## Os12g0514000 protein (Os12g0514000) in Oryza sativa

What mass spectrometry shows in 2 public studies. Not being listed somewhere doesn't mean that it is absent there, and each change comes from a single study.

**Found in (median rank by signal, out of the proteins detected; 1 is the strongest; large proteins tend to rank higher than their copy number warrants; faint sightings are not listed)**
* seed — #1700 of 6000 (1 study)
* leaf — #3700 of 7500 (1 study)

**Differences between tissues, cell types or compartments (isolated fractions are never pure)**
* seed vs leaf [Oryza sativa]: 8.5-fold higher (n=3)